== Chlorocebus sabaeus Transcription factor CP2 (TFCP2) ==

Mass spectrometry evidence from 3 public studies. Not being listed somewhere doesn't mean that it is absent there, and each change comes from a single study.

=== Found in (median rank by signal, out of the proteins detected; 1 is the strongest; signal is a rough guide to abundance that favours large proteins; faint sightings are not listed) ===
* Vero E6 cells (Chlorocebus sabaeus with Severe acute respiratory syndrome coronavirus 2) — #1700 of 4300 (2 studies, 1200 to 2200)
* COS-7 cells — #2500 of 7900 (1 study)
* Vero E6 cells — #2400 of 6100 (1 study)